GLYI-11 Lactoylglutathione lyase in Oryza sativa

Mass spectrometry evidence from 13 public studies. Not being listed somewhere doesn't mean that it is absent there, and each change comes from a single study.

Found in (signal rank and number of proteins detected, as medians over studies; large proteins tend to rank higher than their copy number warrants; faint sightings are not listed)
- seed: no. 14 of 6000 (1 study)
- leaf (Oryza sativa with Magnaporthe oryzae): no. 26 of 2300 (1 study)
- seedling: no. 47 of 4200 (1 study)
- shoot: no. 65 of 4300 (1 study)
- leaf: no. 68 of 4500 (8 studies, middle half 40 to 120)
- shoot (Oryza sativa with Rhizoctonia solani): no. 66 of 4300 (1 study)
- leaf (Oryza sativa with Schizotetranychus oryzae): no. 34 of 510 (1 study)
- anther: no. 350 of 1700 (1 study)
- cultured cells: no. 510 of 1900 (1 study)

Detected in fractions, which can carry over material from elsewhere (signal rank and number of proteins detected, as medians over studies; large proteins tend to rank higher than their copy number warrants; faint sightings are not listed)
- shoot, extracellular vesicles (Oryza sativa with Rhizoctonia solani): no. 260 of 3300 (1 study)
- shoot, extracellular vesicles: no. 290 of 3900 (1 study)
- leaf, plasma membrane: no. 440 of 2000 (1 study)

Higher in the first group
- Schizotetranychus oryzae infestation vs control, in leaves of greenhouse-grown Oryza sativa cv. Nipponbare plants: 2× (n=3)

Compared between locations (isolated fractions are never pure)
- seed vs leaf, in Oryza sativa: 4.1× higher (n=3)